HTH-type transcriptional regulator GadW (gadW) in Escherichia coli

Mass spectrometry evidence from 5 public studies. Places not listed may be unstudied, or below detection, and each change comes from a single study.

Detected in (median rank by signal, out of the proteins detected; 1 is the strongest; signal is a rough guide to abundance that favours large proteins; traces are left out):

  cultured cells	no. 1300 of 2600 (1 study)
  biofilm	no. 1500 of 2500 (1 study)

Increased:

  aerobic vs anaerobic growth, wild type, in Escherichia coli K-12 MG1655 cells grown in MOPS glucose minimal medium: 6.2x (n=3)

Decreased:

  tolC ybjP double deletion vs wild type, stationary phase, in Escherichia coli BW25113 cells grown in Mueller Hinton broth, stationary phase: quantified only in WT stationary (n=3)

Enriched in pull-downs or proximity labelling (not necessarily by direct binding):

  RpoB-SPA pull-down vs untagged K12 mock pull-down, in anti-FLAG pull-downs from Escherichia coli K12 lysate with TEV elution: quantified only in RpoB bait (n=3, technical repeats)